## Polar metabolites in fasting plasma of men with a cancer-free prostate biopsy (early-eluting positive-mode LC-MS)

Fasting EDTA plasma was collected just before prostate biopsy from men referred for suspected prostate cancer, usually because of raised PSA, an abnormal rectal exam or suspicious imaging. This page covers men whose biopsy found no cancer. Metabolites were measured by untargeted reversed-phase LC-MS in positive ion mode, and this fraction holds the early-eluting, more water-soluble compounds such as amino acids and short-chain acylcarnitines.

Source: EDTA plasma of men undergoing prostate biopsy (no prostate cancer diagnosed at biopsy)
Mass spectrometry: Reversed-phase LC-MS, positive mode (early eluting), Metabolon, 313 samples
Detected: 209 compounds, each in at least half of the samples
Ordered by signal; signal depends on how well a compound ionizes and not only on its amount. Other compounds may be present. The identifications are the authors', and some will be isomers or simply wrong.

Proline
Glutamine
Creatinine
Carnitine
Isoleucine
Leucine
Betaine
Alanine
Phenylalanine
Lysine
Arginine
Creatine
Tryptophan
Choline
Phosphate
Stachydrine
CAR 2:0
Threonine
Ornithine
Methionine
2-Amino-4-cyanobutanoic acid
Tyrosine
Urea
Serine
2-Aminobutyric acid
Glutamic acid
Citrulline
Asparagine
Glycine
Iminodiacetic acid
Trigonelline
Caffeine
Cysteinylglycine disulfide (tentative)
Pipecolic acid
N,N,N-Trimethyl-alanylproline betaine
Deoxycarnitine
Taurine
Trimethylamine N-oxide
5-Aminovaleric acid betaine
trans-4-Hydroxyproline
ADMA or SDMA
Dimethylglycine
N6-Methyllysine
2-Piperidinone
gamma-Glutamylglutamine
N-Methylproline
Glycerophosphocholine
CAR 3:0
Sarcosine
N6,N6,N6-Trimethyllysine
Homoarginine
Tryptophan betaine
N6,N6-Dimethyllysine
beta-Alanine
Kynurenine
3-Aminoisobutyric acid
Theobromine
Thioproline
Guanidoacetic acid
CAR 4:0
Phenylacetylglutamine
N,N-Dimethylalanine
Pro-Hyp-Pro
Cystine
Cysteine
1-Methyl-5-imidazoleacetic acid
3-Hydroxystachydrine (tentative)
Fructosyllysine
S-Methylcysteine sulfoxide
Homostachydrine (tentative)
Imidazolelactic acid
Hypoxanthine
Aspartic acid
Cysteine-glutathione disulfide
Methionine sulfoxide
N-Acetylisoputreanine
gamma-Glutamyllysine
Indole-3-carboxaldehyde
CAR 5:0
gamma-Glutamylalanine
Ergothioneine
Cysteinylglycine
gamma-Glutamylglycine
gamma-Glutamylvaline
7-Methylguanine
N-Acetylglycine
2-Methylserine
1-Methyladenosine
1-Pyrroline-5-carboxylic acid
4-Acetamidobutanoic acid
CAR 5:0;DC
1-Methyl-4-imidazoleacetic acid
2-Pyrrolidinone
Phosphocholine
Cysteinylglycine disulfide
N-Acetylarginine
CAR 4:0;OH
gamma-Glutamylthreonine
2-Oxoarginine (tentative)
Ectoine
1-Methylnicotinamide
Phosphoethanolamine
Dimethyl sulfone
CAR 6:0
1-Ribosylimidazoleacetic acid (tentative)
CAR 8:0;OH
Argininic acid (tentative)
gamma-Glutamylcitrulline (tentative)
3-Amino-2-piperidone
Glycerophosphoethanolamine
Methionine sulfone
gamma-Glutamylleucine
Dihydrothymine
Nicotinamide
Prolylglycine
gamma-Glutamylmethionine
2-Aminoheptanoic acid
N-Acetylputrescine
N-Acetylneuraminic acid
gamma-Glutamylhistidine
N-Methylhydroxyproline (tentative)
gamma-Glutamylglutamic acid
Hydroxyasparagine (tentative)
5-Hydroxylysine
Hydroxytrimethyllysine (tentative)
S-Allylcysteine
N2-Acetyl-N6,N6-dimethyllysine
3-Methoxytyrosine
Picolinic acid
Formiminoglutamic acid
4-Guanidinobutanoic acid
3-Methylglutarylcarnitine
Imidazolepropionic acid
7-Methylxanthine
Tiglylcarnitine
5'-Methylthioadenosine
Imidazoleacetic acid
2-Hydroxyglutaric acid
2'-O-Methylcytidine
gamma-Glutamylphenylalanine
Succinylcarnitine
3-Hydroxybutyrylglycine (tentative)
Cystathionine
gamma-Glutamylisoleucine (tentative)
N-Methylpipecolic acid
Alliin
Acetoacetic acid
CAR 6:0;DC
N1-Acetylspermidine or N8-Acetylspermidine
N6-Carboxymethyllysine
1-Methylinosine
N2,N2-Dimethylguanosine
S-Sulfocysteine
N2-Acetyl-N6-methyllysine
Xanthurenic acid
3-Hydroxypyridine glucuronide
AMP
N-Acetyl-1-methylhistidine (tentative)
Quinolinic acid
N-Acetylproline
gamma-Carboxyglutamic acid
Phenylacetylcarnitine
Galactosylhydroxylysine
Pimeloylcarnitine or 3-Methyladipoylcarnitine
gamma-Glutamyl-2-aminobutyric acid
2,3-Dihydroxypyridine
Cytosine
Serotonin
N-Acetylglucosamine or N-Acetylgalactosamine
N,N-Dimethyl-5-aminovaleric acid
alpha-Amino-epsilon-caprolactam
3-Ureidopropionic acid
N-Acetylhistidine
CAR 6:0;OH
N-Acetylisoleucine
Levulinoylcarnitine
Glycerol 3-phosphate
1-Methyluric acid
4-Hydroxyphenylacetoylcarnitine
1-Methylxanthine
Methylsuccinoylcarnitine
3-Methylcytidine
3-Phosphoglyceric acid
S-Carboxyethylcysteine
N-Acetylglucosaminylasparagine
Lanthionine
Anthranilic acid
S-Methylmethionine
Oxindole
Carboxyethyl-GABA
2-Furoylcarnitine
8-Methoxykynurenic acid
Indoleacetylcarnitine (tentative)
CAR 8:0;DC
Cyclo(Gly-Pro)
Methylurea
3-Hydroxyindolin-2-one
CAR 3:0;DC
N-Acetylaspartylglutamic acid
Spermidine
N-Carbamoylalanine
7-Methyluric acid
Cytidine
Methyl indole-3-acetate
4-Hydroxyglutamic acid
Methylguanidine
Cysteinesulfinic acid
N-alpha-Acetylornithine
Leucylglycine

Amino acids, creatinine, carnitine and betaine lead the list, as expected for circulating plasma. Several diet-derived compounds also appear high, including stachydrine (a citrus marker), trigonelline and caffeine, so dietary habits shape part of this profile. Signal intensities in untargeted LC-MS depend on ionization efficiency, so the order is only a rough guide to concentration.